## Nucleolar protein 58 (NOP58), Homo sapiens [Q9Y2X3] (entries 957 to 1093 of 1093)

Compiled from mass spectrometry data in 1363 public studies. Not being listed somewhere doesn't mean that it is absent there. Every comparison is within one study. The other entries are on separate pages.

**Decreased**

CD34-positive hematopoietic stem cells from mobilized peripheral blood of healthy donors, expanded in vitro; 14 days on 2D polystyrene vs day 0: 1.8-fold (n=4)
CD34-positive hematopoietic stem cells from mobilized peripheral blood of healthy donors, expanded in vitro; 14 days on 3D PDMS scaffolds vs day 0: 1.8-fold (n=4)
human induced pluripotent stem cells undergoing hepatogenic differentiation; day 12 of hepatogenic differentiation vs day 0 undifferentiated: 2.4-fold (n=4)
human induced pluripotent stem cells undergoing hepatogenic differentiation; day 12 of HC3X differentiation vs day 0 undifferentiated: 2.8-fold (n=4)
human induced pluripotent stem cells undergoing hepatogenic differentiation; day 20 of HC3X differentiation vs day 0 undifferentiated: 3.2-fold (n=4)
H9 human embryonic stem cells differentiating into induced neurons by NGN2 induction; day 1 vs day 0 of neuronal differentiation: 1.8-fold (n=2)
H9 human embryonic stem cells differentiating into induced neurons by NGN2 induction; day 2 vs day 0 of neuronal differentiation: 2.3-fold (n=2)
H9 human embryonic stem cells differentiating into induced neurons by NGN2 induction; day 4 vs day 0 of neuronal differentiation: 2.2-fold (n=2)
H9 human embryonic stem cells differentiating into induced neurons by NGN2 induction; day 6 vs day 0 of neuronal differentiation: 2.1-fold (n=2); this study has 3 more such comparisons
human iPSC-derived NGN2-induced glial-free excitatory neurons (igNeurons) differentiated from iPSCs; 9 days of differentiation vs undifferentiated iPSCs: 2.2-fold (n=3)
human iPSC-derived NGN2-induced glial-free excitatory neurons (igNeurons) differentiated from iPSCs; day 40 neurons vs undifferentiated iPSCs: 7-fold (n=3)
human iPSC-derived cardiomyocytes; day 60 vs day 5 of maturation, cTnC D65A mutant: 3-fold (n=3)
human iPSC-derived endothelial cells vs human induced pluripotent stem cells; iPSC-derived endothelial cells (day 21) vs undifferentiated iPSCs: 2.4-fold (n=3)
human induced pluripotent stem cells differentiated into keratinocytes in culture; day 17 of differentiation vs day 0: 1.8-fold (n=5)
lysosomes isolated by Lyso-IP from human K562 CRISPRi cells (total lysosomal extract); MYLIP knockdown vs non-targeting control: 1.6-fold (n=3)
lysosomes isolated by Lyso-IP from human K562 CRISPRi cells (total lysosomal extract); ATP6V1E1 knockdown vs non-targeting control: 2-fold (n=3)
human LUHMES cells differentiated towards neurons in culture; day 15 of differentiation vs day 0, wild type: 1.9-fold (n=3)
human MCF10A cells; TGF-β1 (10 days) vs untreated: 1.4-fold (n=2)
human MCF-7 breast cancer cells FACS-sorted from 3D spheroids; co-culture with neural progenitor cells vs spheroids alone: 1.5-fold (n=4)
human MDA-MB-231 breast cancer cells; palbociclib (7 days) vs DMSO, in serum-containing medium: 1.6-fold (n=2)
human MDA-MB-231 breast cancer cells; palbociclib (7 days) vs DMSO, serum-free medium for the last 24 h: 1.4-fold (n=3)
human MDA-MB-231 breast cancer cells; FBL siRNA vs control siRNA (72 h): 1.7-fold (n=5)
human MDA-MB-231 breast cancer cells vs human MCF-10A breast epithelial cells; MDA-MB-231 triple-negative breast cancer cells vs non-tumorigenic MCF-10A cells: 3-fold (n=9)
human MIA PaCa-2 pancreatic cancer cells; hydroxychloroquine vs water control: 1.7-fold (n=3)
neural progenitor cells differentiated from human induced pluripotent stem cells vs human induced pluripotent stem cells; neural progenitor cells vs pluripotent stem cells: 2.2-fold (n=6)
3D neural stem cell spheroids derived from human SBAD2 iPSCs by neural induction vs human SBAD2 induced pluripotent stem cells; day 21 neural stem cells vs day 0 iPSCs: 1.6-fold (n=5)
human PaTu-8902 pancreatic cancer cells; 5 uM brequinar (24 h) vs DMSO: 1.3-fold (n=3)
human PC3 prostate cancer cells vs human RWPE-1 benign prostate epithelial cells; PC3 prostate cancer cells vs benign RWPE-1 cells, both in MEM: 1.7-fold (n=3)
single human PC3 prostate cancer cells; cisplatin-induced drug-resistant cells vs parental: 1.5-fold (n=72)
human ReNcell neural stem cells differentiated into neurons; day 8 vs day 0 of neuronal induction, 2D culture: 1.3-fold (n=2)
human RPE1 cells arrested in G1 with palbociclib; palbociclib alone (enlarged) vs palbociclib plus Torin1 for 6 days: 1.5-fold (n=3)
DNA-cross-linked proteins purified (PxP) from human RPE1 cells; 6 h recovery vs no recovery after 1.75 mM formaldehyde, wild type: 2.5-fold (n=3)
sonicate fluid from arthroplasty components removed at revision surgery from people; periprosthetic joint infection vs non-infectious arthroplasty failure: 1.5-fold (n=24)
formalin-fixed paraffin-embedded testis biopsies from men with azoospermia; Sertoli cell only syndrome vs obstructive azoospermia with normal spermatogenesis: 2.9-fold (n=9)
tissue-engineered human veins; reconditioning with whole blood vs decellularized: 1.4-fold (n=15)

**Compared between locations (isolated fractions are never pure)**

Homo sapiens; embryonal carcinoma cells vs foreskin fibroblasts: 2.4-fold higher (n=3)
Homo sapiens A549 cells; late vs early endosomes, infected without amphotericin B: 1.9-fold lower (n=3)
Homo sapiens; primary adipocytes vs stromal vascular fraction: 4.2-fold lower (n=7)
archival FFPE triple-negative breast cancer tissue, laser-microdissected cellular neighborhoods; immune-enriched vs tumor-enriched cellular neighborhood: 1.9-fold lower (n=4)
Homo sapiens; cancer-associated fibroblasts vs cancer cell lines: 1.6-fold lower (n=3)
Homo sapiens CD4+ T cells; nucleus vs cytosol, resting cells: 9.3-fold higher (n=3)
cortical brain tissue of healthy adult humans; isolated cerebral vessels vs bulk cortical tissue: 8.2-fold higher (n=4)
Homo sapiens cultured cells; nucleus vs cytoplasm in mock-infected cells: 110-fold higher (n=4)
conditioned medium of human DiFi colorectal cancer cells; supermeres vs extracellular vesicle pellet, 2D culture: 17-fold lower (n=3)
Homo sapiens; embryonic stem cells vs foreskin fibroblasts: 2-fold higher (n=3)
laser-microdissected epithelial cells from human fallopian tube lesions and high-grade serous carcinoma; FOXJ1-positive vs FOXJ1-negative epithelium: 2.1-fold lower (n=25)
Homo sapiens; fibroblasts vs iPSCs: 1.6-fold lower (n=3)
Homo sapiens; foreskin fibroblasts vs H9 embryonic stem cells: 1.4-fold lower (n=3)
Homo sapiens; foreskin fibroblasts vs HS980 embryonic stem cells: 1.6-fold lower (n=3)
Homo sapiens foreskin fibroblasts; nuclear vs cytoplasmic fraction, mock-infected: 69-fold higher (n=3)
Homo sapiens HEK293F cells; nuclear fraction vs cytoplasmic fraction: 13-fold higher (n=4)
human HEK293T cells expressing cleavable epitope-tagged REEP5; microsomes vs cell lysate: 1.9-fold higher (n=3)
Homo sapiens; HepG2 cells vs PH5CH hepatocytes: 1.6-fold higher (n=3)
Homo sapiens; HLE cells vs PH5CH hepatocytes: 1.6-fold higher (n=3)
Homo sapiens; HT-29 cells vs iPSCs: 1.4-fold lower (n=3)
Homo sapiens; HUVECs vs iPSCs: 3.3-fold lower (n=3)
Homo sapiens iPSC-derived cortical neurons; neurites vs somata, wild-type ZNF804A: 2.6-fold lower (n=5)
extracellular vesicles from conditioned medium of human Jurkat cells; 30,000 g pellet vs 10,000 g pellet: 1.6-fold lower (n=3)
extracellular vesicles from conditioned medium of human Jurkat cells; 100,000 g pellet vs 10,000 g pellet: 1.7-fold lower (n=3)
sorted cells of the IDH1-mutant astrocytoma-derived line LGG275 after growth factor withdrawal; CD44-negative GLAST-negative oligodendrocyte-like cells vs CD44-positive GLAST-positive astrocyte-like cells: 1.6-fold higher (n=3)
Homo sapiens; low-density vs normal-density neutrophils, both from G-CSF-treated donors: 2-fold higher (n=6)
extracellular vesicles from human MDA-MB-231 breast cancer cells; MoVes vs small EVs: 3.8-fold lower (n=3)
Homo sapiens; monocytes vs CD8+ T cells: 2.6-fold lower (n=4)
human neural stem cells; nucleus vs whole cell input: 4.1-fold higher (n=4)
human neural stem cells; nucleus vs cytosol: 3.8-fold higher (n=4)
Homo sapiens; islets vs exocrine tissue, non-pregnant: 1.6-fold lower (n=6)
Homo sapiens; stroma vs tumor epithelium: 5.4-fold lower (n=15)
Homo sapiens; PC3 vs 22RV1 cells, both vehicle controls in full medium: 2.2-fold higher (n=2)
human SW480 colorectal cancer cells; small extracellular vesicles vs cell lysate: quantified only in SW480 lysate (n=3)
human SW480 colorectal cancer cells; small membrane-bound remnants vs cell lysate: 8.8-fold lower (n=3)
human SW620 colorectal cancer cells; small membrane-bound remnants vs cell lysate: quantified only in SW620 lysate (n=3)
Homo sapiens; whole adipose tissue vs stromal vascular fraction: 2.7-fold lower (n=7)

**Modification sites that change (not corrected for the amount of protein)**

K152 acetylation (Q9Y2X3): human HAP1 cells; HDAC3 knockout with catalytically inactive HDAC3 vs wild type: 1.4-fold higher (n=3)
K21 acetylation (Q9Y2X3): human HAP1 cells; HDAC3 knockout with catalytically inactive HDAC3 vs wild type: 1.5-fold higher (n=3)
K210 acetylation (Q9Y2X3): human HAP1 cells; HDAC3 knockout with catalytically inactive HDAC3 vs wild type: 1.6-fold higher (n=3)
K221 acetylation (Q9Y2X3): human JJN3 multiple myeloma cells; KANSL2 knockout vs wild type: 1.4-fold higher (n=4)
K37 acetylation (Q9Y2X3): human HAP1 cells; HDAC3 knockout with catalytically inactive HDAC3 vs wild type: 1.5-fold higher (n=3)
K415 acetylation (Q9Y2X3): human HAP1 cells; HDAC3 knockout with catalytically inactive HDAC3 vs wild type: 1.6-fold higher (n=3)
K418 acetylation (Q9Y2X3): human HAP1 cells; HDAC3 knockout with catalytically inactive HDAC3 vs wild type: 1.4-fold higher (n=3)
K422 acetylation (Q9Y2X3): human HAP1 cells; HDAC3 knockout with catalytically inactive HDAC3 vs wild type: 1.4-fold higher (n=3)
K426 acetylation (Q9Y2X3): human HAP1 cells; HDAC3 knockout with catalytically inactive HDAC3 vs wild type: 1.4-fold higher (n=3)
K441 acetylation (Q9Y2X3): human HAP1 cells; HDAC3 knockout with catalytically inactive HDAC3 vs wild type: 1.5-fold higher (n=3)
K444 acetylation (Q9Y2X3): human HAP1 cells; HDAC3 knockout with catalytically inactive HDAC3 vs wild type: 1.4-fold higher (n=3)
K450 acetylation (Q9Y2X3): human HAP1 cells; HDAC3 knockout with catalytically inactive HDAC3 vs wild type: 1.5-fold higher (n=3)
K457 acetylation (Q9Y2X3): human HAP1 cells; HDAC3 knockout with catalytically inactive HDAC3 vs wild type: 1.6-fold higher (n=3)
K475 acetylation (Q9Y2X3): human HAP1 cells; HDAC3 knockout with catalytically inactive HDAC3 vs wild type: 1.4-fold higher (n=3)
K93 acetylation (Q9Y2X3): human HAP1 cells; HDAC3 knockout with catalytically inactive HDAC3 vs wild type: 1.4-fold higher (n=3)
S105 phosphorylation (Q9Y2X3): human DLD-1 cells; 10% serum (10 min) vs untreated: 6.3-fold lower (n=4)
S351 phosphorylation (Q9Y2X3): human ML-1 cells; 10% serum (10 min) vs untreated: 1.7-fold lower (n=4)
S483 phosphorylation (Q9Y2X3): human BL-2 Burkitt lymphoma cells; 30 min anti-IgM stimulation vs unstimulated, both with DMSO solvent: 2.2-fold lower (n=2)
S483 phosphorylation (Q9Y2X3): human HCT116 cells; Salmonella infection (30 min) vs uninfected: 1.5-fold lower (n=3)
S483 phosphorylation (Q9Y2X3): human HCT116 cells; Salmonella infection (2 h) vs uninfected: 2.1-fold lower (n=3)
S483 phosphorylation (Q9Y2X3): human OVCAR5 ovarian cancer cells; cisplatin for 24 h vs untreated, V5 control cells: 1.8-fold lower (n=4)
S483 phosphorylation (Q9Y2X3): human OVCAR5 ovarian cancer cells; cisplatin for 24 h vs untreated, V5-CT45 cells: 2.3-fold lower (n=4)
S483 phosphorylation (Q9Y2X3): human PANC-1 pancreatic carcinoma cells; vvDD-IL2 vaccinia virus infection vs mock: 1.9-fold lower (n=4)
S483 phosphorylation (Q9Y2X3): human pancreatic ductal adenocarcinoma cells; copanlisib (24 h) vs vehicle control (24 h): 1.9-fold lower (n=3)
S483 phosphorylation (Q9Y2X3): human pancreatic ductal adenocarcinoma cells; copanlisib plus subasumstat (24 h) vs vehicle control (24 h): 2.4-fold lower (n=3)
S483 phosphorylation (Q9Y2X3): human pluripotent stem cells differentiating into cerebral organoids; 4 days vs 0 min of differentiation: 1.9-fold lower (n=4)
S483 phosphorylation (Q9Y2X3): human pluripotent stem cells differentiating into cerebral organoids; 8 days vs 0 min of differentiation: 1.9-fold lower (n=4)
S502 phosphorylation (Q9Y2X3): FACS-sorted erythroid cells from in vitro differentiation of human CD34+ hematopoietic stem and progenitor cells; orthochromatic stage vs polychromatophilic stage: 3.8-fold lower (n=4)
S502 phosphorylation (Q9Y2X3): human NCI-H358 lung cancer cells; MRTX1257 (24 h) vs DMSO: 2.3-fold higher (n=4)
S502 phosphorylation (Q9Y2X3): human Jurkat T cells; activation for 6 h vs unstimulated: 2.1-fold lower (n=3)
S502 phosphorylation (Q9Y2X3): human MIA PaCa-2 pancreatic cancer cells; MRTX1257 (24 h) vs DMSO: 1.7-fold higher (n=4)
S502 phosphorylation (Q9Y2X3): human OVCAR5 ovarian cancer cells; cisplatin for 24 h vs untreated, V5 control cells: 1.9-fold higher (n=4)
S502 phosphorylation (Q9Y2X3): human OVCAR5 ovarian cancer cells; cisplatin for 24 h vs untreated, V5-CT45 cells: 2.4-fold higher (n=4)
S502 phosphorylation (Q9Y2X3): human retinal pigment epithelial cells; USP7 inhibitor (2 h) vs untreated: 2.1-fold lower (n=3)
S502 phosphorylation (Q9Y2X3): human retinal pigment epithelial cells; USP7 inhibitor (4 h) vs untreated: 2.3-fold lower (n=2)
S502 phosphorylation (Q9Y2X3): human retinal pigment epithelial cells; okadaic acid vs untreated: 1.4-fold lower (n=3)
S502 phosphorylation (Q9Y2X3): differentiated human SGBS adipocytes at day 12; 2 µM rosiglitazone vs solvent control: 1.6-fold lower (n=4)
S502 phosphorylation (Q9Y2X3): differentiated human SGBS adipocytes at day 12 vs human SGBS preadipocytes; differentiated adipocytes (solvent) vs preadipocytes: 3.5-fold higher (n=4)
S502 phosphorylation (Q9Y2X3): human pluripotent stem cells differentiating into cerebral organoids; 4 days vs 0 min of differentiation: 1.5-fold lower (n=4)
S502 phosphorylation (Q9Y2X3): human SW837 colorectal cancer cells; MRTX1257 (24 h) vs DMSO: 1.7-fold higher (n=4)
S514 phosphorylation (Q9Y2X3): human ACHN kidney cancer cells with RICTOR shRNA vs human ACHN kidney cancer cells with scrambled shRNA; RICTOR shRNA vs scrambled shRNA, both not irradiated: 1.6-fold higher (n=4)
S514 phosphorylation (Q9Y2X3): FACS-sorted erythroid cells from in vitro differentiation of human CD34+ hematopoietic stem and progenitor cells; orthochromatic stage vs polychromatophilic stage: 4.5-fold lower (n=4)
S514 phosphorylation (Q9Y2X3): human HCT116 cells; Salmonella infection (30 min) vs uninfected: 1.6-fold lower (n=3)
S514 phosphorylation (Q9Y2X3): human Jurkat T cells; activation for 6 h vs unstimulated: 2-fold lower (n=3)
S514 phosphorylation (Q9Y2X3): human MIA PaCa-2 pancreatic cancer cells; MRTX1257 (24 h) vs DMSO: 1.4-fold lower (n=4)
S514 phosphorylation (Q9Y2X3): human MM.1S multiple myeloma cells; z-VAD-FMK added to carfilzomib vs carfilzomib alone: 2.4-fold lower (n=3)
S514 phosphorylation (Q9Y2X3): human OVCAR5 ovarian cancer cells; cisplatin for 24 h vs untreated, V5 control cells: 2.2-fold higher (n=4)
S514 phosphorylation (Q9Y2X3): human OVCAR5 ovarian cancer cells; cisplatin for 24 h vs untreated, V5-CT45 cells: 3.1-fold higher (n=4)
S514 phosphorylation (Q9Y2X3): human retinal pigment epithelial cells; USP7 inhibitor (2 h) vs untreated: 2.1-fold lower (n=3)
S514 phosphorylation (Q9Y2X3): human retinal pigment epithelial cells; USP7 inhibitor (4 h) vs untreated: 2.6-fold lower (n=2)
S514 phosphorylation (Q9Y2X3): human retinal pigment epithelial cells; okadaic acid vs untreated: 1.5-fold lower (n=3)
S514 phosphorylation (Q9Y2X3): human RPE1 epithelial cells; DYRK1B-SFB overexpression (doxycycline, 36 h) vs DYRK1B control line: 2.5-fold lower (n=2)
S514 phosphorylation (Q9Y2X3): human RPE-1 retinal pigment epithelial cells; DYRK1A(WT)-SFB overexpression vs parental: 1.9-fold lower (n=4)
S514 phosphorylation (Q9Y2X3): human RPE-1 retinal pigment epithelial cells; kinase-dead DYRK1A(K188R)-SFB vs wild-type DYRK1A-SFB overexpression: 2.2-fold higher (n=4)
S514 phosphorylation (Q9Y2X3): differentiated human SGBS adipocytes at day 12 vs human SGBS preadipocytes; differentiated adipocytes (solvent) vs preadipocytes: 2.5-fold higher (n=4)
S514 phosphorylation (Q9Y2X3): human pluripotent stem cells differentiating into cerebral organoids; 4 days vs 0 min of differentiation: 1.9-fold lower (n=4)
S514 phosphorylation (Q9Y2X3): human pluripotent stem cells differentiating into cerebral organoids; 8 days vs 0 min of differentiation: 1.9-fold lower (n=4)
S514 phosphorylation (Q9Y2X3): human SW-480 colorectal adenocarcinoma cells; LB-100 (4 µM, 12 h) vs untreated: 1.7-fold lower (n=4)
S514 phosphorylation (Q9Y2X3): human SW837 colorectal cancer cells; MRTX1257 (72 h) vs DMSO: 1.7-fold higher (n=4)
T482 phosphorylation (Q9Y2X3): human pancreatic ductal adenocarcinoma cells; copanlisib (24 h) vs vehicle control (24 h): 1.7-fold lower (n=3)
T482 phosphorylation (Q9Y2X3): human pancreatic ductal adenocarcinoma cells; copanlisib plus subasumstat (24 h) vs vehicle control (24 h): 2-fold lower (n=3)
T482 phosphorylation (Q9Y2X3): human pluripotent stem cells differentiating into cerebral organoids; 4 days vs 0 min of differentiation: 1.6-fold lower (n=4)
T482 phosphorylation (Q9Y2X3): human pluripotent stem cells differentiating into cerebral organoids; 8 days vs 0 min of differentiation: 1.7-fold lower (n=4)
T510 phosphorylation (Q9Y2X3): human SW837 colorectal cancer cells; MRTX1257 (72 h) vs DMSO: 1.6-fold higher (n=4)
Y272 phosphorylation (Q9Y2X3): human pancreatic tissue; pancreatic tumor vs non-tumor tissue: 2.4-fold lower (n=15)